# Phosphoproteome of Chlamydomonas reinhardtii PetD ΔN mutant versus wild type under anoxia

The ΔN mutant lacks the first five amino acids of PetD, the cytochrome b6f subunit IV, whose N-terminus carries an STT7-phosphorylated Thr4. It was made by chloroplast transformation of a PetA-His-tagged wild-type strain, which serves as the control. Both strains were sampled under anoxia, which normally activates the STT7 kinase. Phosphopeptides were enriched with titanium dioxide.

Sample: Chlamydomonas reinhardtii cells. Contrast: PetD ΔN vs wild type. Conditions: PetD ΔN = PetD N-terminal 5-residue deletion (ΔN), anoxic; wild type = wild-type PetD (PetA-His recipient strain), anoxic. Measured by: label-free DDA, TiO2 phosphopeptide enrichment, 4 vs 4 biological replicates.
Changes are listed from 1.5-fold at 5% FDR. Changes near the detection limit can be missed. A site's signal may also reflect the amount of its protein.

Of 2552 phosphorylation sites compared, 103 were higher and 113 lower in “PetD ΔN” than in “wild type”.

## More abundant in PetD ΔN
gene name	residue	protein	fold	replicates agreeing
CHLRE_17g715350v5	S384	__unknown protein__ aka Cre17.g715350_4532.2	13-fold	3/3
CHLRE_02g080700v5	T520	BIP1 Endoplasmic reticulum associated Hsp70 protein aka Cre02.g080700_4532.1	12-fold	4/4
CHLRE_07g350050v5	T273	__unknown protein__ aka Cre07.g350050_4532.1	9.1-fold	2/2
CHLRE_02g086300v5	S335	__unknown protein__	8.4-fold	4/4
CHLRE_01g004450v5	T115	CPLD42 conserved expressed membrane protein aka Cre01.g004450_4532.1 aka Cre01.g004450_4532.2	7.1-fold	4/4
FLA10	S401	Kinesin-like protein FLA10	6.5-fold	4/4
CHLRE_10g452450v5	T1022	TIC110 110 kDa translocon at the inner membrane of chloroplasts aka Cre10.g452450_4532.1	6-fold	2/2
CHLRE_06g284000v5	S521	__unknown protein__ aka Cre06.g284000_4532.1	5.8-fold	4/4
CHLRE_01g044800v5	S722	PFL1 Pyruvate-formate lyase	4.5-fold	4/4
CHLRE_11g467531v5	T397	__unknown protein__ aka Cre11.g467531_4532.1	4.4-fold	4/4
CHLRE_06g302850v5	S87	__unknown protein__ aka Cre06.g302850_4532.1	4.3-fold	4/4
CHLRE_10g435350v5	S21	ESU1 Endosulfine cAMP-regulated phosphoprotein	4.2-fold	4/4
CHLRE_02g095082v5	S81	__unknown protein__ aka Cre02.g095082_4532.1	4.2-fold	4/4
CHLRE_01g068742v5	S225	__unknown protein__ aka Cre01.g068742_4532.1	3.7-fold	3/3
CHLRE_14g624201v5	S91	__unknown protein__ aka Cre14.g624201_4532.1	3.6-fold	4/4
CHLRE_10g447950v5	S70	__unknown protein__ aka Cre10.g447950_4532.1	3.5-fold	4/4
CHLRE_04g225350v5	S127	__unknown protein__	3.5-fold	4/4
CHLRE_09g389300v5	S936	__unknown protein__ aka ODA7B aka Cre09.g389300_4532.3	3.4-fold	4/4
CHLRE_17g715350v5	S306	__unknown protein__ aka Cre17.g715350_4532.2	3.4-fold	4/4
CHLRE_01g012450v5	S3055	__unknown protein__ aka Cre01.g012450_4532.1	3.4-fold	4/4
CHLRE_03g168700v5	S143	Phosphoglycolate phosphatase/4-nitrophenylphosphatase	3.4-fold	2/2
CHLRE_11g475900v5	S138	__unknown protein__ aka Cre11.g475900_4532.1	3.3-fold	3/3
CHLRE_08g358546v5	S120	__unknown protein__	3-fold	4/4
CHLRE_11g478800v5	S20	__unknown protein__ aka Cre11.g478800_4532.1	3-fold	4/4
Cre08.g382350.t1.2	S358	EZY14 UMAMIT (Usually Multiple Acids Move In and Out Transporters) type transporter aka Cre08.g382350_4532.2	2.9-fold	4/4
CHLRE_03g144847v5	S114	PYK4 Pyruvate kinase aka Cre03.g144847_4532.1	2.8-fold	4/4
CHLRE_11g467531v5	S381	__unknown protein__ aka Cre11.g467531_4532.1	2.8-fold	4/4
CHLRE_17g712250v5	S200	__unknown protein__	2.7-fold	4/4
CHLRE_17g703250v5	S347	UDP-galactose/glucose transporter aka Cre17.g703250_4532.1	2.7-fold	4/4
CHLRE_03g166600v5	S1206	__unknown protein__ aka Cre03.g166600_4532.1	2.6-fold	3/3
CHLRE_04g225200v5	S37	FAP311 Flagellar Associated Protein 311	2.6-fold	4/4
CHLRE_10g447950v5	S67	__unknown protein__ aka Cre10.g447950_4532.1	2.5-fold	4/4
CHLRE_02g108450v5	S79	FAP280 Flagellar Associated Protein 280, transcriptional coactivator-like aka Cre02.g108450_4532.1	2.4-fold	4/4
CHLRE_03g146127v5	S43	FAP96 Flagellar Associated Protein 96 aka Cre03.g146127_4532.1	2.4-fold	4/4
CHLRE_09g389300v5	S943	__unknown protein__ aka ODA7B aka Cre09.g389300_4532.3	2.4-fold	4/4
CHLRE_12g556100v5	S665	SPAG1 Dynein assembly factor SPAG1 aka Cre12.g556100_4532.1	2.4-fold	4/4
CHLRE_15g643550v5	S295	PDX1 Pyridoxin biosynthesis protein aka Cre15.g643550_4532.8 aka Cre15.g643550_4532.2 aka Cre15.g643550_4532.4 aka Cre15.g643550_4532.5	2.3-fold	4/4
CHLRE_03g195650v5	S48	PRPS10 Chloroplast Ribosomal Protein S1 aka Cre03.g195650_4532.1	2.3-fold	4/4
CHLRE_17g696250v5	S1264	__unknown protein__	2.3-fold	4/4
CHLRE_12g517000v5	T619	MAPKKK7 Mitogen-Activated Protein Kinase Kinase Kinase	2.3-fold	4/4
CHLRE_06g263250v5	S3016 and/or S3018	__unknown protein__	2.2-fold	4/4
CHLRE_07g321400v5	S1893	FAP113 Membrane-associated hydroxyproline-rich glycoprotein 6	2.2-fold	4/4
CHLRE_05g247950v5	S148	__unknown protein__ aka Cre05.g247950_4532.2	2.2-fold	4/4
CHLRE_06g307200v5	S87	__unknown protein__ aka Cre06.g307200_4532.1	2.2-fold	4/4
Cre12.g514850.t1.2	S760	HSP90C Heat shock protein 90C aka Cre12.g514850_4532.1	2.1-fold	4/4
CHLRE_08g364862v5	S148	__unknown protein__ aka Cre08.g364862_4532.1	2.1-fold	4/4
CHLRE_02g078100v5	S31	EIF5B1 Eukaryotic initiation factor, eIF-5B aka Cre02.g078100_4532.1	2.1-fold	4/4
CHLRE_12g556100v5	S406	SPAG1 Dynein assembly factor SPAG1 aka Cre12.g556100_4532.1	2-fold	4/4
CHLRE_17g717100v5	S61	__unknown protein__ aka Cre17.g717100_4532.1 aka Cre17.g717100.t2.1 aka Cre17.g717100_4532.2	2-fold	4/4
CHLRE_01g052000v5	S266	__unknown protein__ aka ZNG1 aka Cre01.g052000_4532.1 aka Cre01.g052000_4532.2	2-fold	4/4
CHLRE_03g197800v5	S751	__unknown protein__ aka Cre03.g197800_4532.1	2-fold	4/4
CHLRE_06g250100v5	S117	HSP70B Heat shock protein 70B	2-fold	4/4
CHLRE_02g107400v5	S414	__unknown protein__	2-fold	4/4
CHLRE_12g523100v5	S575	__unknown protein__ aka Cre12.g523100_4532.1	1.9-fold	4/4
CHLRE_14g628050v5	S1303	COG1 Component of oligomeric golgi complex aka Cre14.g628050_4532.1	1.9-fold	4/4
CHLRE_10g433750v5	S577	PAP1 nuclear poly(A) polymerase aka Cre10.g433750_4532.1	1.9-fold	4/4
CHLRE_02g093750v5	S25	NRX2 Nucleoredoxin aka Cre02.g093750_4532.1 aka Cre02.g093750_4532.2	1.9-fold	4/4
CHLRE_12g538850v5	S1149	Similar to Echinoderm Microtubule Associated Protein Like 5	1.9-fold	4/4
CHLRE_03g194350v5	S474	__unknown protein__ aka Cre03.g194350_4532.1	1.8-fold	4/4
CHLRE_13g589800v5	S491	__unknown protein__ aka Cre13.g589800_4532.1	1.8-fold	4/4
CHLRE_02g108300v5	S153	__unknown protein__ aka Cre02.g108300_4532.1	1.8-fold	4/4
CHLRE_01g012450v5	S3097	__unknown protein__ aka Cre01.g012450_4532.1	1.8-fold	4/4
CHLRE_03g180750v5	T807	METE Cobalamin-dependent methionine synthase	1.8-fold	4/4
CHLRE_02g147900v5	S597	PYK5 Pyruvate kinase aka Cre02.g147900_4532.1	1.8-fold	4/4
CHLRE_04g212300v5	S270	Phosphoprotein phosphatase 2C-related aka Cre04.g212300_4532.1	1.8-fold	4/4
CHLRE_01g025600v5	S570	__unknown protein__ aka Cre01.g025600_4532.1	1.8-fold	4/4
CHLRE_10g420400v5	S1259	__unknown protein__	1.8-fold	4/4
CHLRE_16g681850v5	S8	__unknown protein__	1.7-fold	4/4
CHLRE_01g033091v5	S1205	__unknown protein__	1.7-fold	4/4
CHLRE_16g681850v5	S6	__unknown protein__	1.7-fold	4/4
CHLRE_03g190150v5	S57	CGL1 Conserved in the Green Lineage	1.7-fold	4/4
CHLRE_10g443000v5	S1401 and/or S1405	ATM3 Half-size ABC transporter, membrane protein aka Cre10.g443000_4532.1	1.7-fold	4/4
CHLRE_12g553550v5	S314	__unknown protein__	1.6-fold	4/4
CHLRE_10g430501v5	S8	__unknown protein__ aka Cre10.g430501_4532.1	1.6-fold	4/4
CHLRE_02g112600v5	S332	__unknown protein__ aka Cre02.g112600_4532.1	1.6-fold	4/4
CHLRE_02g095107v5	S232	UDP-N-acetylglucosamine (UAA) transporter	1.6-fold	4/4
CHLRE_01g051100v5	S217	__unknown protein__ aka Cre01.g051100_4532.1	1.5-fold	4/4

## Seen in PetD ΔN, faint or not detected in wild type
symbol	site	protein	replicates detected
CHLRE_14g616700v5	T481	__unknown protein__	4/4
CHLRE_02g077550v5	S780	Pherophorin domain-containing protein	4/4
CHLRE_12g530000v5	T394	__unknown protein__ aka Cre12.g530000_4532.1	4/4
CHLRE_15g639100v5	S316	FAP195 Flagellar Associated Protein 195	4/4
CHLRE_17g711650v5	S72	NUDC1 Nuclear distribution/movement family protein aka Cre17.g711650_4532.1	4/4
CHLRE_13g564900v5	T1499	MRP3 ABC transporter, multidrug resistance associated protein aka Cre13.g564900_4532.1 aka Cre13.g564900_4532.2	4/4
Cre06.g275900.t1.2	S12	HON3 Histone H1 aka Cre06.g275900_4532.1	4/4
CHLRE_06g263250v5	S189	__unknown protein__	4/4
CHLRE_07g322450v5	S1972	putative N-methyltransferase aka Cre07.g322450_4532.1	4/4
CHLRE_12g488500v5	S329	ARC6 Accumulation and replication of chloroplast aka Cre12.g488500_4532.1	4/4
CHLRE_11g482483v5	S1327	__unknown protein__	4/4
CHLRE_06g295700v5	S545	MCM3 Minichromosome maintece protein aka Cre06.g295700_4532.1	4/4
CHLRE_06g293250v5	S207	__unknown protein__ aka Cre06.g293250_4532.1	4/4
CHLRE_03g205550v5	S699	__unknown protein__ aka Cre03.g205550_4532.1	4/4
CHLRE_06g278255v5	T450	__unknown protein__ aka Cre06.g278255_4532.1	4/4
CHLRE_16g681850v5	T57	__unknown protein__	4/4
CHLRE_10g423350v5	S67	__unknown protein__ aka Cre10.g423350_4532.1	4/4
CHLRE_16g694208v5	S2510	__unknown protein__ aka Cre16.g694208_4532.1	4/4
CHLRE_03g210289v5	S332	__unknown protein__ aka Cre03.g210289_4532.1	4/4
CHLRE_07g347250v5	S73	FIP37B FKBP12 interacting protein aka Cre07.g347250_4532.1	4/4
CHLRE_01g041500v5	S1062	__unknown protein__	4/4
STT7	T511	Serine/threonine-protein kinase stt7, chloroplastic	4/4
CHLRE_17g744997v5	S602	FAD dependent oxidoreductase	4/4
PSAG	T72	Photosystem I reaction center subunit V, chloroplastic	4/4
Cre01.g049950.t1.1	S20	VLE1 Sporangin aka Cre01.g049950_4532.1	4/4
CHLRE_06g302800v5	T304	Serine/threonine protein kinase aka Cre06.g302800_4532.1	4/4

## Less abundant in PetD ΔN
gene name	residue	description	fold	replicates agreeing
Cre12.g485050.t1.2	S35	CAH6 Carbonic Anhydrase 6 aka Cre12.g485050_4532.1	29-fold	2/2
PSBR	T37	Photosystem II protein PSBR, chloroplastic	24-fold	4/4
CHLRE_05g247950v5	S79	__unknown protein__ aka Cre05.g247950_4532.2	13-fold	4/4
CHLRE_02g107150v5	T65	__unknown protein__	9.5-fold	2/2
PETO	T185 and/or S187	Cytochrome b6-f complex subunit petO, chloroplastic	8.8-fold	4/4
CHLRE_01g003550v5	S763	__unknown protein__ aka Cre01.g003550_4532.1	7.5-fold	2/2
CHLRE_10g434600v5	S1168	FAP148 Cation Channel Domain Flagellar Associated Protein 148 aka Cre10.g434600_4532.1	7.4-fold	4/4
CHLRE_16g673001v5	S57	LCI2 Low-CO2 inducible protein aka FAD4 aka Cre16.g673001_4532.1	6.7-fold	4/4
CHLRE_12g531700v5	S217	Adenosine/AMP deaminase aka Cre12.g531700_4532.1	6.4-fold	3/3
CHLRE_02g081250v5	T643	__unknown protein__ aka Cre02.g081250_4532.3	5.9-fold	4/4
CHLRE_02g081250v5	T645	__unknown protein__ aka Cre02.g081250_4532.3	5.2-fold	4/4
STT7	T571	Serine/threonine-protein kinase stt7, chloroplastic	5.2-fold	4/4
CHLRE_02g081250v5	T357	__unknown protein__ aka Cre02.g081250_4532.3	5.2-fold	4/4
CHLRE_11g467590v5	S37	__unknown protein__	5-fold	4/4
CHLRE_02g081250v5	T546	__unknown protein__ aka Cre02.g081250_4532.3	4.7-fold	4/4
CHLRE_12g524500v5	T424	Putative prot?ine N-methyltransferase	4.6-fold	3/3
CHLRE_15g634600v5	S10	__unknown protein__	4.6-fold	3/3
CHLRE_09g395900v5	S584	CSV3 Chlamydomonas-specific family protein aka Cre09.g395900_4532.1	4.5-fold	3/3
CHLRE_07g325736v5	T296	__unknown protein__ aka Cre07.g325736_4532.1	4.5-fold	4/4
CHLRE_13g570350v5	S165	AKC4 conserved expressed ABC-1 like kinase aka Cre13.g570350_4532.1	4.4-fold	2/2
PSAF	T223	Photosystem I reaction center subunit III, chloroplastic	4.3-fold	4/4
CHLRE_03g212305v5	T340	FAP181 Coiled-Coil Flagellar Associated Protein 181 aka Cre03.g212305_4532.1	4.3-fold	2/2
CHLRE_16g691440v5	S655	FAP43 Flagellar Associated Protein 43 aka Cre16.g691440_4532.1	4-fold	4/4
CHLRE_11g467739v5	T280	IFT54 Intraflagellar Transport Protein 54	3.8-fold	4/4
CHLRE_07g325761v5	S1048	__unknown protein__	3.8-fold	2/2
CHLRE_06g284150v5	S42	RHP2 Rhesus protein	3.8-fold	2/2
Cre03.g156900.t1.2	T33	LHCBM5 Light-harvesting Chlorophyll a/b binding protein of LHCII aka Cre03.g156900_4532.1	3.7-fold	4/4
CHLRE_15g639100v5	S303	FAP195 Flagellar Associated Protein 195	3.6-fold	4/4
CHLRE_10g436550v5	S137	LCI5 Low-CO2-inducible protein 5 aka EPYC1 aka Cre10.g436550_4532.1	3.6-fold	4/4
CHLRE_15g639100v5	S307	FAP195 Flagellar Associated Protein 195	3.5-fold	4/4
PSBR	S43	Photosystem II protein PSBR, chloroplastic	3.3-fold	4/4
CHLRE_11g467590v5	S41	__unknown protein__	3.3-fold	4/4
CHLRE_12g530900v5	S19	__unknown protein__ aka Cre12.g530900_4532.1 aka Cre12.g530900_4532.4 aka Cre12.g530900_4532.5 aka Cre12.g530900_4532.2 aka Cre12.g530900_4532.3	3.2-fold	2/2
CHLRE_10g436550v5	S258	LCI5 Low-CO2-inducible protein 5 aka EPYC1 aka Cre10.g436550_4532.1	3.2-fold	4/4
Cre03.g156900.t1.2	S28	LHCBM5 Light-harvesting Chlorophyll a/b binding protein of LHCII aka Cre03.g156900_4532.1	3.2-fold	4/4
CHLRE_12g559450v5	S466	__unknown protein__	3.1-fold	2/2
CHLRE_13g562250v5	S50	FAP92 Flagellar Associated Protein 92 aka Cre13.g562250_4532.1	3.1-fold	4/4
CHLRE_11g467950v5	S118	FAP383 Flagellar Associated Protein 383	3.1-fold	4/4
CHLRE_09g394550v5	T12	RPPK2 ribose-phosphate pyrophosphokinase	3-fold	3/3
CHLRE_06g269050v5	T54	TIC62 possible chloroplast protein translocon component Tic62 aka Cre06.g269050_4532.1	3-fold	4/4
CHLRE_17g743547v5	T36	__unknown protein__ aka Cre17.g743547_4532.2 aka Cre17.g743547_4532.3	3-fold	4/4
CHLRE_11g467597v5	S506	__unknown protein__	3-fold	4/4
CreCp.g802297_4532.1	T501	psbB photosystem II P680 chlorophyll A apoprotein	2.9-fold	4/4
CHLRE_02g094350v5	S136	Importin Alpha 1b aka Cre02.g094350_4532.2	2.9-fold	4/4
CHLRE_12g505250v5	S88	FAP288 EF Hand Containing Flagellar Associated Protein 288 aka Cre12.g505250_4532.1	2.9-fold	2/2
CHLRE_02g081250v5	T575	__unknown protein__ aka Cre02.g081250_4532.3	2.9-fold	4/4
CHLRE_11g469150v5	S17	__unknown protein__	2.9-fold	4/4
CHLRE_06g284150v5	S38	RHP2 Rhesus protein	2.9-fold	4/4
CHLRE_02g073500v5	T354	FAP241 Flagellar Associated Protein 241 aka Cre02.g073500_4532.1	2.9-fold	4/4
CHLRE_13g570851v5	T39	PSB34 PSII assembly protein	2.9-fold	3/3
CHLRE_02g077401v5	S370	__unknown protein__ aka Cre02.g077401_4532.1	2.8-fold	4/4
CHLRE_15g634600v5	S2642	__unknown protein__	2.8-fold	4/4
CHLRE_13g583550v5	S240	VIPP1 Vesicle inducing protein in plastids 1 aka Cre13.g583550_4532.1	2.7-fold	4/4
CHLRE_16g665450v5	S2307 and/or S2314	FAP48 Ryanodine-inositol 1,4,5-triphosphate receptor Ca2+ channel aka RYR1 aka Cre16.g665450_4532.1	2.7-fold	3/3
CHLRE_02g081250v5	T418	__unknown protein__ aka Cre02.g081250_4532.3	2.7-fold	4/4
CHLRE_16g669900v5	S128	FAP399 Flagellar Associated Protein 399 with Low in Lung Cancer domain aka Cre16.g669900_4532.1	2.6-fold	3/3
CHLRE_06g269050v5	T72	TIC62 possible chloroplast protein translocon component Tic62 aka Cre06.g269050_4532.1	2.6-fold	4/4
CHLRE_05g232200v5	S49	NDA3 Mitochondrial NADH dehydrogenase aka Cre05.g232200_4532.1 aka Cre05.g232200_4532.2	2.6-fold	4/4
CHLRE_07g340450v5	S4689	PKHD1 Similar to Fibrocystin aka Cre07.g340450_4532.1 aka Cre07.g340450_4532.4	2.6-fold	3/3
CHLRE_02g084750v5	T755	__unknown protein__ aka Cre02.g084750_4532.1	2.6-fold	4/4
CHLRE_08g360400v5	S1368	ERM1 ERD4-related membrane protein aka Cre08.g360400_4532.1	2.6-fold	4/4
CHLRE_07g340450v5	S4635	PKHD1 Similar to Fibrocystin aka Cre07.g340450_4532.1 aka Cre07.g340450_4532.4	2.5-fold	4/4
CHLRE_01g004550v5	S743	FAP190 Flagellar Associated Protein 190 aka Cre01.g004550_4532.1	2.5-fold	4/4
CHLRE_12g502000v5	S156 and/or S166	FAP253 Flagellar Associated Protein 253 aka Cre12.g502000_4532.1	2.4-fold	3/3
CHLRE_02g084750v5	T753	__unknown protein__ aka Cre02.g084750_4532.1	2.4-fold	4/4
CHLRE_04g216000v5	S2	__unknown protein__ aka Cre04.g216000_4532.1 aka Cre04.g216000_4532.2	2.4-fold	4/4
CHLRE_16g687182v5	S2	__unknown protein__ aka POB10 aka Cre16.g687182_4532.1	2.4-fold	2/2
CHLRE_07g340450v5	S4755	PKHD1 Similar to Fibrocystin aka Cre07.g340450_4532.1 aka Cre07.g340450_4532.4	2.4-fold	2/2
CHLRE_11g478100v5	S136	__unknown protein__ aka Cre11.g478100_4532.1	2.3-fold	3/3
CHLRE_11g477950v5	S959	__unknown protein__ aka Cre11.g477950_4532.1	2.3-fold	3/3
CHLRE_17g702900v5	S12	GPR1/FUN34/YaaH family membrane protein aka GFY4 aka Cre17.g702900_4532.1	2.3-fold	4/4
CHLRE_05g234700v5	S94	PYK3 Pyruvate kinase aka Cre05.g234700_4532.1	2.3-fold	4/4
IFT74	T90	Intraflagellar transport protein 74	2.3-fold	4/4
CHLRE_05g234700v5	S79	PYK3 Pyruvate kinase aka Cre05.g234700_4532.1	2.2-fold	4/4
CHLRE_14g627576v5	S111	DHC7 Axonemal Dynein Heavy Chain 7 aka Cre14.g627576_4532.1	2.2-fold	4/4
CHLRE_13g584100v5	S661	__unknown protein__ aka Cre13.g584100_4532.1	2.2-fold	4/4
CHLRE_15g634600v5	S449	__unknown protein__	2.2-fold	4/4
Cre01.g065822.t1.1	S1215	IFT122 Intraflagellar Transport Protein aka Cre01.g065822_4532.1	2.2-fold	4/4
CHLRE_08g367550v5	T38	FAP291 Flagellar Associated Protein 291 aka Cre08.g367550_4532.1	2.2-fold	4/4
CHLRE_11g468850v5	S34	FAP152 Flagellar Associated Protein 152	2.1-fold	4/4
CHLRE_02g073750v5	S457	KLP1 Kinesin motor protein aka Cre02.g073750_4532.1	2.1-fold	4/4
CHLRE_07g340450v5	S4847	PKHD1 Similar to Fibrocystin aka Cre07.g340450_4532.1 aka Cre07.g340450_4532.4	2.1-fold	4/4
CHLRE_06g278104v5	T156	__unknown protein__ aka Cre06.g278104_4532.1	2.1-fold	3/3
CHLRE_11g476376v5	T684	FAP221 Coiled-Coil Flagellar Associated Protein 221	2.1-fold	4/4
ODA1	T512	Outer dynein arm protein 1	2.1-fold	4/4
CHLRE_12g549150v5	S368	__unknown protein__	2.1-fold	3/3
CHLRE_02g081250v5	T451	__unknown protein__ aka Cre02.g081250_4532.3	2.1-fold	4/4
CHLRE_02g081250v5	T742	__unknown protein__ aka Cre02.g081250_4532.3	2-fold	4/4
CHLRE_16g665450v5	S1192	FAP48 Ryanodine-inositol 1,4,5-triphosphate receptor Ca2+ channel aka RYR1 aka Cre16.g665450_4532.1	2-fold	4/4
CHLRE_02g081250v5	S514	__unknown protein__ aka Cre02.g081250_4532.3	2-fold	4/4
CHLRE_07g340450v5	S4857	PKHD1 Similar to Fibrocystin aka Cre07.g340450_4532.1 aka Cre07.g340450_4532.4	1.9-fold	4/4
CHLRE_01g051050v5	S9	FAP225 Flagellar Associated Protein 225 aka Cre01.g051050_4532.1 aka Cre01.g051050_4532.2	1.9-fold	4/4
Cre06.g278213_4532.2	S238	LHCA6 Light-harvesting protein of photosystem I	1.9-fold	4/4
CHLRE_09g403600v5	S1267	__unknown protein__	1.9-fold	4/4
CHLRE_09g386736v5	S356 and/or S367	FAP44 Flagellar Associated Protein 44	1.9-fold	4/4
CHLRE_17g743947v5	S500	__unknown protein__ aka Cre17.g743947_4532.1	1.9-fold	4/4
CHLRE_03g157800v5	S231	TRX2 conserved expressd thioredoxin-like protein, unusual active site WCNAC aka Cre03.g157800_4532.1	1.9-fold	4/4
CHLRE_02g144850v5	S29	CGLD26 Conserved in the Green Lineage and Diatoms	1.9-fold	4/4
CHLRE_02g081250v5	S479	__unknown protein__ aka Cre02.g081250_4532.3	1.8-fold	4/4
CHLRE_11g467678v5	S1806	COP6 Chlamoypsin 6	1.8-fold	4/4
CHLRE_02g081250v5	T518	__unknown protein__ aka Cre02.g081250_4532.3	1.8-fold	4/4
CreCp.g802329_4532.1	T2	psbD photosystem II protein D2	1.7-fold	4/4
CHLRE_03g171950v5	S580	PEPC2 Phosphoenolpyruvate carboxylase aka Cre03.g171950_4532.1	1.7-fold	4/4
CHLRE_17g721450v5	S546	NSS4 Sodium:solute symporter	1.7-fold	4/4
CHLRE_18g749947v5	T32	FAP21 Coiled-Coil Flagellar Associated Protein 21	1.7-fold	3/3
CHLRE_19g750147v5	S468	__unknown protein__ aka Cre19.g750147_4532.1	1.7-fold	4/4
Lhcb4	S103	Chlorophyll a-b binding protein CP29	1.6-fold	4/4
CHLRE_06g269050v5	S481	TIC62 possible chloroplast protein translocon component Tic62 aka Cre06.g269050_4532.1	1.6-fold	4/4
CHLRE_11g477950v5	T657	__unknown protein__ aka Cre11.g477950_4532.1	1.6-fold	3/3
CHLRE_17g705350v5	S57	Protein kinase domain-containing protein	1.6-fold	4/4
CHLRE_17g726350v5	S265	__unknown protein__ aka Cre17.g726350_4532.1	1.6-fold	4/4
CHLRE_06g274550v5	S536	__unknown protein__ aka Cre06.g274550_4532.1	1.6-fold	4/4
CHLRE_12g556100v5	S448	SPAG1 Dynein assembly factor SPAG1 aka Cre12.g556100_4532.1	1.5-fold	4/4

Among the sites reduced in ΔN are known STT7-dependent sites: PSBR T37, PETO, PSAF T223, LHCBM5 T33 and the STT7 autophosphorylation site T571. Phosphosites on carbon-concentrating proteins also change (CAH6, LCI2, LCI5). The deletion slows electron transfer through b6f and retards growth, so many of the other changes may be indirect consequences rather than direct effects of the missing residues.